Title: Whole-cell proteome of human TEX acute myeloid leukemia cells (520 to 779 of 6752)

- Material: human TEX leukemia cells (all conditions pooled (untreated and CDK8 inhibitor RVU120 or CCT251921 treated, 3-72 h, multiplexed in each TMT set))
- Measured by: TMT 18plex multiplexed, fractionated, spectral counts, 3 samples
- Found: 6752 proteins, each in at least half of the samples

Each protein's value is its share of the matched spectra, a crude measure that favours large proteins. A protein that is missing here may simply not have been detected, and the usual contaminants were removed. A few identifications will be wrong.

- PDHA1  0.039%
- HCFC1  0.039%
- PSMC4  0.039%
- GALNT2  0.039%
- PARK7  0.039%
- SEPTIN4/SEPTIN7/SEPTIN14  0.039%
- PSIP1  0.039%
- PDHB  0.039%
- STAT5A  0.039%
- GSPT1  0.039%
- DNM1L  0.039%
- RPL13A/RPL13AP3  0.039%
- CRNKL1  0.039%
- PTK2/PTK2B  0.039%
- HDAC1  0.039%
- DDX18  0.039%
- NOL6  0.039%
- GARS1  0.039%
- PHB2  0.039%
- EIF3L  0.039%
- RPS6  0.039%
- RECQL  0.038%
- MDH1  0.038%
- CRMP1/DPYSL3/DPYSL2  0.038%
- KLC1  0.038%
- DICER1  0.038%
- MSH2  0.038%
- ACAA2  0.038%
- CCAR1  0.038%
- RPL17  0.038%
- RBMXL2/RBMX/RBMXL3  0.038%
- ALDH18A1  0.038%
- TOMM70  0.038%
- RBM14  0.038%
- FAM120A2P/FAM120C/FAM120A  0.038%
- ITGB2  0.038%
- SF1  0.038%
- ST13/ST13P4/ST13P5  0.038%
- HMGA2  0.037%
- UGP2  0.037%
- YWHAH  0.037%
- PEBP1  0.037%
- RPS5  0.037%
- EDC4  0.037%
- ATP13A1  0.037%
- NUCB2  0.037%
- BCAP31  0.037%
- IDH1  0.037%
- RNF40  0.037%
- GNAT3/GNAI2/GNAO1/…  0.037%
- RPS15A  0.037%
- SF3A3  0.037%
- PPP1CA  0.037%
- DNAJC7  0.037%
- XRN2  0.037%
- TMSB4X  0.037%
- U2SURP  0.037%
- PRKCD  0.037%
- FKBP5  0.037%
- PGM2  0.037%
- SUN2  0.037%
- CUL1  0.036%
- RAB3GAP2  0.036%
- UNC45A  0.036%
- FXR1  0.036%
- LASP1  0.036%
- UTP20  0.036%
- CTR9  0.036%
- ABCF1  0.036%
- CYB5R3  0.036%
- BTAF1  0.036%
- XAB2  0.036%
- EIF3I  0.036%
- ACADVL  0.036%
- GRB2  0.036%
- ATP6V1B1/ATP6V1B2  0.036%
- HNRNPAB  0.036%
- ADAM10  0.036%
- LETM1  0.036%
- CACYBP  0.036%
- GEMIN5  0.036%
- PRRC2A  0.036%
- PSMA1  0.036%
- POLD1  0.036%
- ABCE1  0.035%
- EIF4G2  0.035%
- PACSIN1/PACSIN2  0.035%
- ADK  0.035%
- RPL15  0.035%
- EIF3G  0.035%
- RPL10/RPL10L  0.035%
- PSPC1  0.035%
- ARHGEF2  0.035%
- LRBA/NBEA  0.035%
- DNAJA2  0.035%
- OXCT1/OXCT2  0.035%
- CDC37  0.035%
- SEC23A  0.035%
- SLC25A4/SLC25A6  0.035%
- SEC31A/SEC31B  0.035%
- PNPT1  0.035%
- COLGALT1  0.035%
- NUP155  0.035%
- NUP133  0.035%
- TMPO  0.035%
- HNRNPH3  0.035%
- SART3  0.035%
- RRP12  0.035%
- MAPK1/MAPK6  0.035%
- BZW2  0.035%
- ETFA  0.035%
- PDIA6  0.035%
- G3BP2  0.035%
- FARSB  0.035%
- PSMC6  0.034%
- PPM1F  0.034%
- MTDH  0.034%
- XPNPEP1  0.034%
- GRK2  0.034%
- EXOSC10  0.034%
- HMGB2  0.034%
- RBM12  0.034%
- VPS35  0.034%
- SOS1  0.034%
- SUCLG2  0.034%
- ATP2A3  0.034%
- EIF2A  0.034%
- GTF3C1  0.034%
- SRP54  0.034%
- OSBP/OSBP2  0.034%
- MRE11  0.034%
- CD44  0.034%
- AP2M1  0.034%
- PSMD11  0.034%
- SMU1  0.034%
- SRPRA  0.034%
- RTF1  0.034%
- EPS15  0.034%
- GPX1  0.034%
- EZR  0.034%
- BAZ1A  0.034%
- SIN3A  0.034%
- FNBP1  0.034%
- INTS1  0.034%
- RSL1D1  0.034%
- ANK2/AFG3L2  0.034%
- RRM1  0.033%
- CARS1  0.033%
- CLIP2  0.033%
- RPL12  0.033%
- CBX3  0.033%
- HECTD1  0.033%
- UHRF1  0.033%
- CUL2  0.033%
- CPSF1  0.033%
- FARSA  0.033%
- TCEA1  0.033%
- LRRC47  0.033%
- CDK14/CDK1/CDK15  0.033%
- UQCRC1  0.033%
- STAT1/STAT4  0.033%
- SRSF2  0.033%
- DYNC1LI1  0.033%
- RBM25  0.033%
- RHOG  0.033%
- RNPEP  0.033%
- BLMH  0.033%
- ERP29  0.033%
- TFAM  0.033%
- RSU1  0.033%
- STRAP  0.033%
- GAPVD1  0.033%
- IPO7  0.033%
- GSTO1  0.033%
- TNPO1  0.033%
- TOMM40  0.033%
- PSAT1  0.033%
- TES  0.033%
- ME2/ME3  0.033%
- OGT  0.033%
- EXOC4  0.033%
- RPS12  0.032%
- RPS18  0.032%
- PLXNB2  0.032%
- POLE  0.032%
- PSME2  0.032%
- RBM39  0.032%
- LRRFIP1  0.032%
- HLA-DRA/HLA-DQA2  0.032%
- PRPF19  0.032%
- CAPZA1  0.032%
- USP24  0.032%
- NUP214  0.032%
- RPS19  0.032%
- ARHGAP25  0.032%
- ACAD9  0.032%
- SH3KBP1  0.032%
- WASHC5  0.032%
- AGPS  0.032%
- CUL4B  0.032%
- DDX27  0.032%
- RPS6KA1  0.032%
- ANXA4  0.032%
- DDX19A/DDX25  0.032%
- IGF2BP2  0.032%
- COPS4  0.032%
- ARF3/ARF1  0.032%
- BAG6  0.032%
- GOLGA3  0.032%
- NUDT5  0.032%
- PRMT1/PRMT8  0.032%
- HP1BP3  0.032%
- RPS14  0.032%
- SNW1  0.032%
- THOP1  0.032%
- PNN  0.032%
- DHX30  0.032%
- CD74  0.032%
- TXNDC5  0.031%
- PES1  0.031%
- DKC1  0.031%
- BCAT2  0.031%
- KIF11  0.031%
- BCLAF1  0.031%
- PSMD6  0.031%
- ATL3  0.031%
- CHD8  0.031%
- CCDC47  0.031%
- NBAS  0.031%
- SLC3A2  0.031%
- DNAJA1  0.031%
- MAT2A/MAT1A  0.031%
- NOC2L  0.031%
- PFKM/PFKL  0.031%
- NIT2  0.031%
- XPO7  0.031%
- RAE1  0.031%
- SEC63  0.031%
- PHB1  0.031%
- YWHAQ  0.031%
- EWSR1  0.031%
- SORD  0.031%
- ILK  0.031%
- KCNAB2/KCNAB1  0.031%
- RANBP1/PKIB  0.031%
- G3BP1  0.031%
- EPS15L1  0.031%
- RBBP7  0.031%
- FUBP3  0.031%
- DHX36  0.031%
- SRP72  0.031%
- SLC27A2  0.031%
- LMAN1  0.03%
- UBR5  0.03%
- TSR1  0.03%
- ATXN10  0.03%
- PSMD12  0.03%
- CSNK2A1/CSNK2A3  0.03%
- KHDRBS3/KHDRBS1/KHDRBS2  0.03%
- IARS2  0.03%